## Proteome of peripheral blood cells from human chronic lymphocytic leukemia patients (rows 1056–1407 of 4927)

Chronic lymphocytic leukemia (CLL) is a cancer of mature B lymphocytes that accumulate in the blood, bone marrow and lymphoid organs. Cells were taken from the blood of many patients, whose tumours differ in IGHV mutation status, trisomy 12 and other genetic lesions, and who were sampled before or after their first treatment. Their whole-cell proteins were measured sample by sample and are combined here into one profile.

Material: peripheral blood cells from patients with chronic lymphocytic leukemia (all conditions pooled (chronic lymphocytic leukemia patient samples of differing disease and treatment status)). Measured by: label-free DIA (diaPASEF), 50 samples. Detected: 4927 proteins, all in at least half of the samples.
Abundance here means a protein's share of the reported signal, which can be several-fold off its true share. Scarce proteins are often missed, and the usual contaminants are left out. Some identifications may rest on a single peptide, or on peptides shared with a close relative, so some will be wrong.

Mitochondrial import receptor subunit TOM70 (TOMM70): 0.016%; SUMO-activating enzyme subunit 1 (SAE1): 0.016%; Coronin-1C (CORO1C): 0.016%; HLA class II histocompatibility antigen, DP alpha 1 chain (HLA-DPA1): 0.015%; UPF0696 protein C11orf68 (C11orf68): 0.015%; Cytochrome c oxidase subunit 7C, mitochondrial (COX7C): 0.015%; U6 snRNA-associated Sm-like protein LSm4 (LSM4): 0.015%; ATP synthase F(1) complex subunit epsilon, mitochondrial (ATP5F1E/ATP5F1EP2): 0.015%; Interferon regulatory factor 8 (IRF8): 0.015%; Protein Niban 3 (NIBAN3): 0.015%; Serine-protein kinase ATM (ATM): 0.015%, seen in 49 of 50; SWI/SNF complex subunit SMARCC1 (SMARCC1): 0.015%; Large ribosomal subunit protein eL21 (RPL21): 0.015%; Transformer-2 protein homolog alpha (TRA2A): 0.015%; Arginine--tRNA ligase, cytoplasmic (RARS1): 0.015%; Protein 4.1 (EPB41): 0.015%; SUN domain-containing protein 2 (SUN2): 0.015%; Isocitrate dehydrogenase [NAD] subunit gamma, mitochondrial (IDH3G): 0.015%; Dedicator of cytokinesis protein 10 (DOCK10): 0.015%; Splicing factor 3A subunit 2 (SF3A2): 0.015%; Nucleosome assembly protein 1-like 1 (NAP1L1): 0.015%.
Pre-mRNA 3'-end-processing factor FIP1 (FIP1L1): 0.015%; DnaJ homolog subfamily B member 1 (DNAJB1): 0.015%; E3 UFM1-protein ligase 1 (UFL1): 0.015%; Migration and invasion enhancer 1 (MIEN1): 0.015%; Antigen peptide transporter 2 (TAP2): 0.015%; Testin (TES): 0.015%; Exportin-2 (CSE1L): 0.015%; Cleavage stimulation factor subunit 2 tau variant (CSTF2T): 0.015%; Rho family-interacting cell polarization regulator 2 (RIPOR2): 0.015%; Proteasome inhibitor PI31 subunit (PSMF1): 0.015%; Pyridoxal phosphate homeostasis protein (PLPBP): 0.015%; G-protein-signaling modulator 3 (GPSM3): 0.015%; Eukaryotic translation initiation factor 2 subunit 2 (EIF2S2): 0.015%; Adenosine 5'-monophosphoramidase HINT2 (HINT2): 0.015%; Programmed cell death protein 10 (PDCD10): 0.015%; Mannose-P-dolichol utilization defect 1 protein (MPDU1): 0.015%; Serine/threonine-protein kinase OSR1 (OXSR1): 0.015%; V-type proton ATPase subunit G 1 (ATP6V1G1): 0.015%; V-type proton ATPase catalytic subunit A (ATP6V1A): 0.015%; CDP-diacylglycerol--inositol 3-phosphatidyltransferase (CDIPT): 0.015%; Ras-related protein Rab-21 (RAB21): 0.015%.
Factor VII-activating protease (HABP2): 0.015%; Prefoldin subunit 2 (PFDN2): 0.015%; Coatomer subunit zeta-1 (COPZ1): 0.015%; BRISC and BRCA1-A complex member 2 (BABAM2): 0.015%; Galactokinase (GALK1): 0.015%; ATP synthase F(0) complex subunit j, mitochondrial (ATP5MJ): 0.015%; Transcription factor p65 (RELA): 0.015%; Nuclear migration protein nudC (NUDC): 0.015%; Aspartate aminotransferase, cytoplasmic (GOT1): 0.015%; Trifunctional purine biosynthetic protein adenosine-3 (GART): 0.015%; SH3 domain-binding protein 1 (SH3BP1): 0.015%; Heat shock protein 105 kDa (HSPH1): 0.015%; ATPase family AAA domain-containing protein 3A (ATAD3A): 0.015%; Double-stranded RNA-specific adenosine deaminase (ADAR): 0.015%; Eukaryotic translation initiation factor 3 subunit L (EIF3L): 0.015%; Phenylalanine--tRNA ligase alpha subunit (FARSA): 0.015%; E3 SUMO-protein ligase RanBP2 (RANBP2): 0.014%; Proteasomal ubiquitin receptor ADRM1 (ADRM1): 0.014%; Eukaryotic peptide chain release factor subunit 1 (ETF1): 0.014%; Vesicle-associated membrane protein 2 (VAMP2): 0.014%; NADH dehydrogenase [ubiquinone] iron-sulfur protein 7, mitochondrial (NDUFS7): 0.014%.
Leupaxin (LPXN): 0.014%; Exosome RNA helicase MTR4 (MTREX): 0.014%; Cytoplasmic dynein 1 light intermediate chain 1 (DYNC1LI1): 0.014%; MOB kinase activator 1A (MOB1A): 0.014%; AP-1 complex subunit gamma-1 (AP1G1): 0.014%; Complement component 1 Q subcomponent-binding protein, mitochondrial (C1QBP): 0.014%; Barrier-to-autointegration factor (BANF1): 0.014%; Vacuolar protein sorting-associated protein 26A (VPS26A): 0.014%; Large ribosomal subunit protein eL31 (RPL31): 0.014%; Alanine--tRNA ligase, cytoplasmic (AARS1): 0.014%; UDP-glucose:glycoprotein glucosyltransferase 1 (UGGT1): 0.014%; Glucosamine-6-phosphate deaminase 1 (GNPDA1): 0.014%; Engulfment and cell motility protein 1 (ELMO1): 0.014%; Protein dpy-30 homolog (DPY30): 0.014%; Costars family protein ABRACL (ABRACL): 0.014%, seen in 49 of 50; Very-long-chain 3-oxoacyl-CoA reductase (HSD17B12): 0.014%; Mitochondrial carrier homolog 2 (MTCH2): 0.014%; Regulator of chromosome condensation (RCC1): 0.014%; WD repeat-containing protein 5 (WDR5): 0.014%; COP9 signalosome complex subunit 4 (COPS4): 0.014%; 28S rRNA (cytosine(4447)-C(5))-methyltransferase (NOP2): 0.014%.
Vasodilator-stimulated phosphoprotein (VASP): 0.014%; E3 ubiquitin-protein ligase RBX1 (RBX1): 0.014%; Rho-related GTP-binding protein RhoG (RHOG): 0.014%; Cathepsin D (CTSD): 0.014%; Twinfilin-2 (TWF2): 0.014%; Nuclear transcription factor Y subunit beta (NFYB): 0.014%, seen in 38 of 50; Large ribosomal subunit protein eL32 (RPL32): 0.014%; Nuclear autoantigen Sp-100 (SP100): 0.014%; Copper homeostasis protein cutC homolog (CUTC): 0.014%; COP9 signalosome complex subunit 2 (COPS2): 0.014%; MICOS complex subunit MIC26 (APOO): 0.014%; Zyxin (ZYX): 0.014%; Myeloblastin (PRTN3): 0.014%; DNA-directed RNA polymerase II subunit RPB1 (POLR2A): 0.014%; Microtubule-actin cross-linking factor 1, isoforms 1/2/3/4/5 (MACF1): 0.014%; B-cell receptor-associated protein 31 (BCAP31): 0.014%; Lysosome-associated membrane glycoprotein 1 (LAMP1): 0.014%; Sister chromatid cohesion protein PDS5 homolog A (PDS5A): 0.014%; Hypoxia up-regulated protein 1 (HYOU1): 0.014%; Sulfiredoxin-1 (SRXN1): 0.014%; Calcyclin-binding protein (CACYBP): 0.014%.
Spermidine synthase (SRM): 0.014%; SNARE-associated protein Snapin (SNAPIN): 0.014%; MOB-like protein phocein (MOB4): 0.014%; NADH dehydrogenase [ubiquinone] 1 alpha subcomplex subunit 2 (NDUFA2): 0.014%; LRP chaperone MESD (MESD): 0.014%; Rho GTPase-activating protein 30 (ARHGAP30): 0.014%; Protein jagunal homolog 1 (JAGN1): 0.014%; N-acetylglucosamine-6-phosphate deacetylase (AMDHD2): 0.014%; Striatin (STRN): 0.014%; NADH dehydrogenase [ubiquinone] 1 alpha subcomplex subunit 10, mitochondrial (NDUFA10): 0.014%; Ragulator complex protein LAMTOR3 (LAMTOR3): 0.014%; Signal peptidase complex subunit 1 (SPCS1): 0.014%; 26S proteasome non-ATPase regulatory subunit 1 (PSMD1): 0.013%; Cytokine receptor-like factor 3 (CRLF3): 0.013%; Spermatid perinuclear RNA-binding protein (STRBP): 0.013%; Zinc finger protein 706 (ZNF706): 0.013%; Large ribosomal subunit protein eL24 (RPL24): 0.013%; Neurolysin, mitochondrial (NLN): 0.013%; Large ribosomal subunit protein mL54 (MRPL54): 0.013%; Cytochrome b5 type B (CYB5B): 0.013%; Arginine and glutamate-rich protein 1 (ARGLU1): 0.013%.
S-adenosylmethionine synthase isoform type-2 (MAT2A): 0.013%; EKC/KEOPS complex subunit TP53RK (TP53RK): 0.013%; Nuclear pore complex protein Nup88 (NUP88): 0.013%; Tyrosine-protein kinase BAZ1B (BAZ1B): 0.013%; Ubiquitin-like domain-containing CTD phosphatase 1 (UBLCP1): 0.013%; Dedicator of cytokinesis protein 8 (DOCK8): 0.013%; Eukaryotic translation initiation factor 3 subunit M (EIF3M): 0.013%; PALM2-AKAP2 fusion protein (PALM2AKAP2): 0.013%; 3-hydroxyisobutyryl-CoA hydrolase, mitochondrial (HIBCH): 0.013%; Very-long-chain enoyl-CoA reductase (TECR): 0.013%; CD2 antigen cytoplasmic tail-binding protein 2 (CD2BP2): 0.013%; Nuclear cap-binding protein subunit 1 (NCBP1): 0.013%; Protein transport protein Sec31A (SEC31A): 0.013%; Tyrosine-protein phosphatase non-receptor type 11 (PTPN11): 0.013%; Ubiquitin-conjugating enzyme E2 K (UBE2K): 0.013%; Double-strand break repair protein MRE11 (MRE11): 0.013%; Cathepsin S (CTSS): 0.013%; NADH dehydrogenase [ubiquinone] 1 beta subcomplex subunit 1 (NDUFB1): 0.013%; Short-chain specific acyl-CoA dehydrogenase, mitochondrial (ACADS): 0.013%; U2 small nuclear ribonucleoprotein B'' (SNRPB2): 0.013%; Beta-adrenergic receptor kinase 1 (GRK2): 0.013%.
Membrane-bound acylglycerophosphatidylinositol O-acyltransferase MBOAT7 (MBOAT7): 0.013%; Secretory carrier-associated membrane protein 3 (SCAMP3): 0.013%; 26S proteasome non-ATPase regulatory subunit 12 (PSMD12): 0.013%; DNA replication licensing factor MCM3 (MCM3): 0.013%; Eosinophil peroxidase (EPX): 0.013%; Phosphopantothenate--cysteine ligase (PPCS): 0.013%; 26S proteasome non-ATPase regulatory subunit 2 (PSMD2): 0.013%; Malonate--CoA ligase ACSF3, mitochondrial (ACSF3): 0.013%; Heat shock protein beta-1 (HSPB1): 0.013%; Glutathione S-transferase LANCL1 (LANCL1): 0.013%; Selenide, water dikinase 1 (SEPHS1): 0.013%; Crk-like protein (CRKL): 0.013%; Mitogen-activated protein kinase 1 (MAPK1): 0.013%; Nuclear protein localization protein 4 homolog (NPLOC4): 0.013%; Triokinase/FMN cyclase (TKFC): 0.013%; Signal transducer and activator of transcription 6 (STAT6): 0.013%; Small ribosomal subunit protein uS19 (RPS15): 0.013%, seen in 47 of 50; U6 snRNA-associated Sm-like protein LSm7 (LSM7): 0.013%; Heme oxygenase 2 (HMOX2): 0.013%; CDGSH iron-sulfur domain-containing protein 1 (CISD1): 0.013%; Golgi reassembly-stacking protein 2 (GORASP2): 0.013%.
Tropomodulin-3 (TMOD3): 0.013%; N-acetylneuraminate-9-phosphate synthase (NANS): 0.013%; Hypoxanthine-guanine phosphoribosyltransferase (HPRT1): 0.013%; Pyrroline-5-carboxylate reductase 3 (PYCR3): 0.013%; Small nuclear ribonucleoprotein-associated proteins B and B' (SNRPB/SNRPN): 0.013%; Mitochondrial inner membrane m-AAA protease component AFG3L2 (AFG3L2): 0.013%; Phosphoribosyl pyrophosphate synthase-associated protein 2 (PRPSAP2): 0.013%; Protein diaphanous homolog 1 (DIAPH1): 0.013%; COP9 signalosome complex subunit 8 (COPS8): 0.013%; Dolichyl-diphosphooligosaccharide--protein glycosyltransferase subunit STT3B (STT3B): 0.013%; Torsin-1A-interacting protein 1 (TOR1AIP1): 0.013%; GDP-L-fucose synthase (GFUS): 0.013%; GMP synthase [glutamine-hydrolyzing] (GMPS): 0.013%; Medium-chain acyl-CoA ligase ACSF2, mitochondrial (ACSF2): 0.013%; Pseudouridylate synthase 1 homolog (PUS1): 0.013%; Mitochondrial import inner membrane translocase subunit Tim10 (TIMM10): 0.013%; 26S proteasome non-ATPase regulatory subunit 13 (PSMD13): 0.013%; Nuclear transport factor 2 (NUTF2): 0.013%; Telomeric repeat-binding factor 2-interacting protein 1 (TERF2IP): 0.013%; Glycerol-3-phosphate dehydrogenase, mitochondrial (GPD2): 0.013%; WD repeat- and FYVE domain-containing protein 4 (WDFY4): 0.013%.
Carabin (TBC1D10C): 0.013%; Protein canopy homolog 3 (CNPY3): 0.013%; Mesencephalic astrocyte-derived neurotrophic factor (MANF): 0.013%; SLC35A4 upstream open reading frame protein (SLC35A4): 0.013%; T-cell surface glycoprotein CD5 (CD5): 0.013%; Nuclear pore complex protein Nup50 (NUP50): 0.013%; Deoxycytidine kinase (DCK): 0.013%; Leucine-rich repeat-containing protein 59 (LRRC59): 0.013%; Guanine nucleotide-binding protein-like 1 (GNL1): 0.013%; Y-box-binding protein 1 (YBX1): 0.013%; Ribosomal protein S6 kinase alpha-3 (RPS6KA3): 0.013%; Vesicle-trafficking protein SEC22b (SEC22B): 0.013%; WW domain-binding protein 11 (WBP11): 0.013%; Glycogenin-1 (GYG1): 0.013%; PHD finger-like domain-containing protein 5A (PHF5A): 0.013%; DNA-directed RNA polymerase II subunit RPB2 (POLR2B): 0.013%; ATP-binding cassette sub-family F member 1 (ABCF1): 0.013%; Large ribosomal subunit protein eL33 (RPL35A): 0.013%; Sorting nexin-9 (SNX9): 0.013%; Large ribosomal subunit protein uL29 (RPL35): 0.013%; Glycogen phosphorylase, brain form (PYGB): 0.013%.
Ubiquitin-fold modifier-conjugating enzyme 1 (UFC1): 0.012%; HLA class II histocompatibility antigen, DM beta chain (HLA-DMB): 0.012%; Clathrin light chain B (CLTB): 0.012%; Adenosine 5'-monophosphoramidase HINT1 (HINT1): 0.012%; Mitogen-activated protein kinase kinase kinase kinase 1 (MAP4K1): 0.012%; Phosphoserine aminotransferase (PSAT1): 0.012%, seen in 46 of 50; Fatty acid-binding protein 5 (FABP5): 0.012%; Ubiquitin-related modifier 1 (URM1): 0.012%; Mannose-1-phosphate guanylyltransferase catalytic subunit beta (GMPPB): 0.012%; Sorting nexin-6 (SNX6): 0.012%; Zinc finger protein 22 (ZNF22): 0.012%; Casein kinase II subunit beta (CSNK2B): 0.012%; RNA-binding protein 3 (RBM3): 0.012%; Formin-binding protein 1 (FNBP1): 0.012%; Ras-related protein Rab-8B (RAB8B): 0.012%; Thymocyte nuclear protein 1 (THYN1): 0.012%; Ras-related protein Rap-1b (RAP1B): 0.012%; DNA replication licensing factor MCM5 (MCM5): 0.012%; Transcriptional repressor p66-beta (GATAD2B): 0.012%; Nascent polypeptide-associated complex subunit alpha-2 (NACA2): 0.012%, seen in 30 of 50; Exportin-7 (XPO7): 0.012%.
Protein transport protein Sec23B (SEC23B): 0.012%; Serine/threonine-protein phosphatase PGAM5, mitochondrial (PGAM5): 0.012%; Diphosphoinositol polyphosphate phosphohydrolase 1 (NUDT3): 0.012%; Peptidyl-prolyl cis-trans isomerase-like 1 (PPIL1): 0.012%; Nucleoside diphosphate kinase 3 (NME3): 0.012%; Sorting and assembly machinery component 50 homolog (SAMM50): 0.012%; D-glutamate cyclase, mitochondrial (DGLUCY): 0.012%, seen in 46 of 50; Differentially expressed in FDCP 6 homolog (DEF6): 0.012%; ATP-dependent RNA helicase DDX19A (DDX19A): 0.012%; Ester hydrolase C11orf54 (C11orf54): 0.012%; Glutathione S-transferase 3, mitochondrial (MGST3): 0.012%; Ras-related protein Rab-22A (RAB22A): 0.012%; Paired amphipathic helix protein Sin3a (SIN3A): 0.012%; Nuclear pore complex protein Nup214 (NUP214): 0.012%; Exosome complex exonuclease RRP44 (DIS3): 0.012%; NADH dehydrogenase [ubiquinone] 1 alpha subcomplex subunit 3 (NDUFA3): 0.012%; Nucleoporin SEH1 (SEH1L): 0.012%; Regulator of nonsense transcripts 1 (UPF1): 0.012%; Replication protein A 32 kDa subunit (RPA2): 0.012%; dCTP pyrophosphatase 1 (DCTPP1): 0.012%; Selenoprotein H (SELENOH): 0.012%.
N-alpha-acetyltransferase 15, NatA auxiliary subunit (NAA15): 0.012%; Large ribosomal subunit protein bL12m (MRPL12): 0.012%; Nuclear respiratory factor 1 (NRF1): 0.012%; Calpain-2 catalytic subunit (CAPN2): 0.012%; Neutrophil elastase (ELANE): 0.012%; Phosphatidylinositol-3-phosphatase SAC1 (SACM1L): 0.012%; THO complex subunit 5 (THOC5): 0.012%; NPC intracellular cholesterol transporter 2 (NPC2): 0.012%; Transmembrane emp24 domain-containing protein 5 (TMED5): 0.012%; Thimet oligopeptidase (THOP1): 0.012%; DNA repair protein RAD50 (RAD50): 0.012%; Immunoglobulin lambda-like polypeptide 5 (IGLL5): 0.012%, seen in 44 of 50; Transcription initiation factor IIA subunit 1 (GTF2A1): 0.012%; Mitochondrial import receptor subunit TOM5 homolog (TOMM5): 0.012%, seen in 33 of 50; Charged multivesicular body protein 5 (CHMP5): 0.012%; Serine/threonine-protein kinase 26 (STK26): 0.012%; Coiled-coil domain-containing protein 124 (CCDC124): 0.012%; V-type proton ATPase subunit d 1 (ATP6V0D1): 0.012%; DDRGK domain-containing protein 1 (DDRGK1): 0.012%; Density-regulated protein (DENR): 0.012%; U4/U6 small nuclear ribonucleoprotein Prp31 (PRPF31): 0.012%.
Mitochondrial-processing peptidase subunit beta (PMPCB): 0.012%; Transcription elongation factor SPT5 (SUPT5H): 0.012%; Leucyl-cystinyl aminopeptidase (LNPEP): 0.012%; HLA class II histocompatibility antigen, DP beta 1 chain (HLA-DPB1): 0.012%; Cyclin-dependent kinase inhibitor 1B (CDKN1B): 0.012%; Heterogeneous nuclear ribonucleoprotein A/B (HNRNPAB): 0.012%; Surfeit locus protein 4 (SURF4): 0.012%; ATP-dependent RNA helicase DDX42 (DDX42): 0.012%; Dolichol-phosphate mannosyltransferase subunit 3 (DPM3): 0.012%; Acyl-coenzyme A thioesterase 9, mitochondrial (ACOT9): 0.012%; Sister chromatid cohesion protein PDS5 homolog B (PDS5B): 0.012%; Cyclin-dependent kinase 11B (CDK11B): 0.012%; 2-aminoethanethiol dioxygenase (ADO): 0.012%; THUMP domain-containing protein 1 (THUMPD1): 0.012%; Elongin-B (ELOB): 0.012%; Peptidyl-prolyl cis-trans isomerase FKBP4 (FKBP4): 0.012%; Filamin-B (FLNB): 0.012%; 17S U2 SnRNP complex component HTATSF1 (HTATSF1): 0.012%; DNA replication licensing factor MCM2 (MCM2): 0.012%; Metaxin-1 (MTX1): 0.012%; Alpha-centractin (ACTR1A): 0.012%.
Ras-related protein Rab-5C (RAB5C): 0.012%; Peptidyl-prolyl cis-trans isomerase NIMA-interacting 1 (PIN1): 0.012%; Guanylate-binding protein 2 (GBP2): 0.012%; Synaptophysin-like protein 1 (SYPL1): 0.012%; Marginal zone B- and B1-cell-specific protein (MZB1): 0.012%; Isochorismatase domain-containing protein 1 (ISOC1): 0.012%; Torsin-4A (TOR4A): 0.012%; Translocon-associated protein subunit alpha (SSR1): 0.012%; Deoxyribose-phosphate aldolase (DERA): 0.011%; Leucine--tRNA ligase, cytoplasmic (LARS1): 0.011%; Core-binding factor subunit beta (CBFB): 0.011%; NADH dehydrogenase [ubiquinone] 1 beta subcomplex subunit 9 (NDUFB9): 0.011%; Adipose-secreted signaling protein (ADISSP): 0.011%; Leukosialin (SPN): 0.011%; Regulator of G-protein signaling 10 (RGS10): 0.011%; Pre-mRNA-splicing factor 38B (PRPF38B): 0.011%; E3 ubiquitin-protein ligase RNF213 (RNF213): 0.011%; Amyloid beta A4 precursor protein-binding family B member 1-interacting protein (APBB1IP): 0.011%; Immunoglobulin heavy constant delta (IGHD): 0.011%, seen in 41 of 50; Ubiquitin-fold modifier 1 (UFM1): 0.011%; 26S proteasome non-ATPase regulatory subunit 4 (PSMD4): 0.011%.
F-box-like/WD repeat-containing protein TBL1XR1 (TBL1XR1): 0.011%; Eukaryotic translation initiation factor 4 gamma 1 (EIF4G1): 0.011%; SH3 domain-containing kinase-binding protein 1 (SH3KBP1): 0.011%; Isoleucine--tRNA ligase, cytoplasmic (IARS1): 0.011%; Acid ceramidase (ASAH1): 0.011%; Proteasome subunit beta type-10 (PSMB10): 0.011%; Endoplasmic reticulum aminopeptidase 1 (ERAP1): 0.011%; E3 ubiquitin/ISG15 ligase TRIM25 (TRIM25): 0.011%; Glutamine--tRNA ligase (QARS1): 0.011%; Nuclear ubiquitous casein and cyclin-dependent kinase substrate 1 (NUCKS1): 0.011%; Galectin-9 (LGALS9): 0.011%; Signal peptidase complex subunit 3 (SPCS3): 0.011%; Ataxin-10 (ATXN10): 0.011%; mRNA export factor RAE1 (RAE1): 0.011%; Tyrosine-protein kinase BTK (BTK): 0.011%; Small integral membrane protein 20 (SMIM20): 0.011%; Chromatin target of PRMT1 protein (CHTOP): 0.011%; Hydroxysteroid dehydrogenase-like protein 2 (HSDL2): 0.011%; Guanine nucleotide-binding protein subunit alpha-13 (GNA13): 0.011%; Protein LSM14 homolog A (LSM14A): 0.011%; 5-hydroxymethyl-dUMP N-hydrolase (DNPH1): 0.011%.
H/ACA ribonucleoprotein complex subunit 3 (NOP10): 0.011%; Cation-dependent mannose-6-phosphate receptor (M6PR): 0.011%; AP-3 complex subunit beta-1 (AP3B1): 0.011%; Secretory carrier-associated membrane protein 4 (SCAMP4): 0.011%; Serine/arginine-rich splicing factor 11 (SRSF11): 0.011%; Splicing factor 45 (RBM17): 0.011%; Importin subunit alpha-7 (KPNA6): 0.011%; Cyclin-K (CCNK): 0.011%; Cyclic AMP-responsive element-binding protein 1 (CREB1): 0.011%; Galactose mutarotase (GALM): 0.011%; Interferon-stimulated gene 20 kDa protein (ISG20): 0.011%; Methylosome protein WDR77 (WDR77): 0.011%; 3'(2'),5'-bisphosphate nucleotidase 1 (BPNT1): 0.011%; Leucine-rich repeat and calponin homology domain-containing protein 4 (LRCH4): 0.011%; Eukaryotic translation initiation factor 3 subunit D (EIF3D): 0.011%; NADH dehydrogenase [ubiquinone] iron-sulfur protein 8, mitochondrial (NDUFS8): 0.011%.